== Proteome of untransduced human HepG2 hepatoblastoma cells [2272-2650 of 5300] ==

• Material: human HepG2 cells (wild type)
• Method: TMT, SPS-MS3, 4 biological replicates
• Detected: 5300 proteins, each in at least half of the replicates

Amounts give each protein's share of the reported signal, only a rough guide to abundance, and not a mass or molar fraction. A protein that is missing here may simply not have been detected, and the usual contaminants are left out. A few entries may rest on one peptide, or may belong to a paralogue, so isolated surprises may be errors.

rank	symbol	abundance (ppm)
2272	ANKRD17	100
2273	PAK1IP1	100
2274	PYM1	100
2275	SDAD1	100
2276	ZC3H18	100
2277	ALG2	100
2278	DDX54	100
2279	LIG3	100
2280	NDUFV2	100
2281	MED1	100
2282	SNX3	100
2283	PRPSAP1	100
2284	PSMA2	100
2285	DICER1	100
2286	PPP4R3B	100
2287	VARS2	100
2288	SEC23B	100
2289	LRRC41	100
2290	BAIAP2	100
2291	GOLGA2	100
2292	MAT2A	100
2293	MAP4K4	100
2294	RNF31	100
2295	TBC1D24	100
2296	OSBPL8	100
2297	KNOP1	100
2298	SEC61A1	100
2299	POLR3F	100
2300	LAMP1	100
2301	RALGAPA1	100
2302	MRPL45	100
2303	PPOX	100
2304	TGM2	100
2305	NFATC2IP	100
2306	SORT1	100
2307	NGDN	100
2308	DUT	100
2309	FAM50A	100
2310	ETFDH	100
2311	GAMT	100
2312	RRS1	100
2313	ITPR1	100
2314	GLRX	100
2315	GATAD2B	100
2316	JMJD1C	100
2317	SLC27A4	100
2318	GABPA	100
2319	PIK3C2A	100
2320	ME2	100
2321	USP8	100
2322	DDX41	99
2323	POLRMT	99
2324	RBM34	99
2325	SF3B6	99
2326	KIF15	99
2327	HIBADH	99
2328	CHID1	99
2329	DIP2B	99
2330	OS9	99
2331	SLC2A3	99
2332	MMS19	99
2333	BCCIP	98
2334	NAA10	98
2335	MPP7	98
2336	SNRPN	98
2337	POLR3E	98
2338	REXO2	98
2339	SCO2	98
2340	PRXL2A	98
2341	SMARCAL1	98
2342	TBCE	98
2343	COPS8	98
2344	MRPL47	97
2345	CENPV	97
2346	SRC	97
2347	DPEP1	97
2348	PDCD10	97
2349	PIK3R4	97
2350	CPT2	97
2351	DYNLRB1	97
2352	UBR2	97
2353	PRUNE1	97
2354	TRMT61A	97
2355	CMSS1	97
2356	GPD1L	97
2357	DHX37	97
2358	FNTA	97
2359	LANCL2	96
2360	EIF2D	96
2361	NSD3	96
2362	C17orf75	96
2363	GTF2H1	96
2364	ERH	96
2365	VPS4A	96
2366	DIDO1	96
2367	PFDN1	96
2368	MAP4K3	96
2369	SPRY1	96
2370	DCP1A	96
2371	KAT2A	96
2372	TMA16	96
2373	STAM	96
2374	ERLEC1	96
2375	DOCK4	96
2376	NOP14	96
2377	CFI	96
2378	ITPR3	96
2379	APOC1	95
2380	ENY2	95
2381	CCDC50	95
2382	UAP1L1	95
2383	ITPKA	95
2384	PUDP	95
2385	STAG2	95
2386	DAZAP1	95
2387	C4BPB	95
2388	ZNF512B	95
2389	DOCK1	95
2390	FOXK1	95
2391	DHX8	95
2392	BAX	95
2393	PIGU	94
2394	TUBGCP3	94
2395	TUBGCP2	94
2396	LBR	94
2397	MANBA	94
2398	TNPO3	94
2399	METTL17	94
2400	XAB2	94
2401	CBFB	94
2402	RAI14	93
2403	FTSJ3	93
2404	CHTF18	93
2405	CDV3	93
2406	UBL7	93
2407	MYO1E	93
2408	ACBD3	93
2409	MYO5C	93
2410	RPP38	93
2411	TMEM230	93
2412	AARS2	93
2413	CCDC134	93
2414	FXR1	93
2415	GATAD2A	93
2416	GOLPH3	93
2417	TAF4	93
2418	BRD4	92
2419	RTF1	92
2420	NOA1	92
2421	ARMC1	92
2422	ROCK1	92
2423	HACD3	92
2424	TRIM27	92
2425	CHMP5	92
2426	ARPC1A	92
2427	SMG1	92
2428	CLU	92
2429	NDUFB10	92
2430	TAF1	92
2431	FUS	92
2432	AUH	92
2433	HEPACAM	91
2434	NVL	91
2435	PDXK	91
2436	CASP3	91
2437	IMPDH1	91
2438	NSA2	91
2439	DGLUCY	91
2440	SNTB2	91
2441	ZCCHC8	91
2442	RAB20	91
2443	SPATS2L	91
2444	DNAJC2	91
2445	PPIL4	90
2446	PHF6	90
2447	DNAAF5	90
2448	TBPL2	90
2449	HMGA2	90
2450	DHX36	90
2451	ORC4	90
2452	NUP62	90
2453	DRG2	90
2454	NCOA5	90
2455	PPIG	90
2456	RPS6KA1	90
2457	PIN1	90
2458	YARS2	90
2459	ARK2N	90
2460	RRAGD	89
2461	NT5C	89
2462	PRNP	89
2463	BAG1	89
2464	ISOC1	89
2465	EWSR1	89
2466	ISG15	89
2467	FANCI	89
2468	SH3GL1	89
2469	PDXP	89
2470	PSMD9	89
2471	PSMF1	89
2472	IPO4	89
2473	RDH14	89
2474	AMPD2	89
2475	TMEM38B	89
2476	MAP2K1	88
2477	ADD3	88
2478	TTC9C	88
2479	NDUFS8	88
2480	UBQLN2	88
2481	TMEM97	88
2482	NUDT4B	88
2483	EIPR1	88
2484	RABL3	88
2485	SYNGR2	88
2486	CHMP4B	88
2487	MORC2	88
2488	QSOX2	88
2489	EAPP	88
2490	PROC	88
2491	JPT1	88
2492	GPX7	88
2493	RTN4	87
2494	RBBP4	87
2495	TWF1	87
2496	LNPK	87
2497	CLASP2	87
2498	STX12	87
2499	AIF1L	87
2500	CSNK2B	87
2501	CCDC51	87
2502	TAF10	87
2503	SKIC2	87
2504	TMCO1	87
2505	UHRF1	87
2506	TUBB2A	87
2507	MYG1	87
2508	APTX	87
2509	RBBP9	86
2510	ANO6	86
2511	TBL2	86
2512	CYRIB	86
2513	SCYL2	86
2514	RPS7	86
2515	EXOSC5	86
2516	CYCS	86
2517	RELCH	86
2518	DHX29	86
2519	MRPS33	86
2520	ITPRID2	86
2521	CDK5	86
2522	QTRT1	86
2523	HMBS	86
2524	ANXA3	85
2525	HDAC6	85
2526	SMARCA2	85
2527	BCAT1	85
2528	MRPS25	85
2529	UQCRFS1	85
2530	ARIH1	85
2531	HADH	85
2532	ANO10	85
2533	CPT1A	85
2534	MCM3AP	85
2535	EIF2AK4	85
2536	RPP30	85
2537	GMPPB	85
2538	POM121C	85
2539	FGB	84
2540	GHDC	84
2541	CSK	84
2542	RNF113A	84
2543	PSMA5	84
2544	ARMCX3	84
2545	AGFG1	84
2546	SNX9	84
2547	ZNG1B	84
2548	ECI2	84
2549	FLOT1	84
2550	DLG1	83
2551	NCR3LG1	83
2552	TADA1	83
2553	SLTM	83
2554	UCHL3	83
2555	TXNDC17	83
2556	KPNA1	83
2557	INSR	83
2558	MINPP1	83
2559	COX5A	83
2560	TARDBP	83
2561	PHC3	83
2562	HGH1	83
2563	PHF8	82
2564	CRIPT	82
2565	UBLCP1	82
2566	RHOT2	82
2567	ASGR1	82
2568	RABGGTB	82
2569	PPP1R21	82
2570	SYNJ2	82
2571	NOL10	82
2572	ATP6V0D1	82
2573	AGFG2	82
2574	UBE2Q1	82
2575	SDF4	82
2576	OGFR	82
2577	RHOF	82
2578	TOMM20	82
2579	CEACAM1	82
2580	SFXN5	82
2581	IRF2BP2	82
2582	XPC	82
2583	EIF2B4	82
2584	SPCS2	82
2585	RPS6KA4	82
2586	PFKFB4	82
2587	H3C1	81
2588	SRSF5	81
2589	NSUN6	81
2590	DAD1	81
2591	UBXN4	81
2592	ARID3A	81
2593	AKAP8	81
2594	NELFB	81
2595	UBE2Z	81
2596	MGA	81
2597	ZHX2	81
2598	ABHD4	81
2599	ARHGEF1	81
2600	TSR2	81
2601	NELFA	81
2602	LMCD1	81
2603	GRN	81
2604	EXOSC1	81
2605	AKR7A2	81
2606	RAB18	81
2607	LUC7L	81
2608	GGA2	81
2609	KIAA1217	81
2610	BTN2A1	81
2611	UQCC1	81
2612	SORL1	81
2613	PRKAG1	81
2614	COPS3	81
2615	ATRN	80
2616	TFG	80
2617	DPY19L1	80
2618	PSMG1	80
2619	PUS10	80
2620	MRPL37	80
2621	TELO2	80
2622	RCL1	80
2623	DDX51	80
2624	RRP9	80
2625	GGCX	80
2626	HMGCL	80
2627	DNAJC11	80
2628	PINX1	80
2629	IL1RN	79
2630	SACS	79
2631	EARS2	79
2632	KIF18B	79
2633	RPL29	79
2634	ADAM10	79
2635	SEPHS1	79
2636	CCDC88A	79
2637	GRB7	79
2638	TTC17	79
2639	GATB	79
2640	UFC1	79
2641	HSPA12A	79
2642	SURF4	79
2643	EPB41	79
2644	COPS7B	79
2645	FNBP1L	79
2646	SNRPD3	79
2647	NDUFB9	78
2648	HLA-C	78
2649	CHEK1	78
2650	AHCYL1	78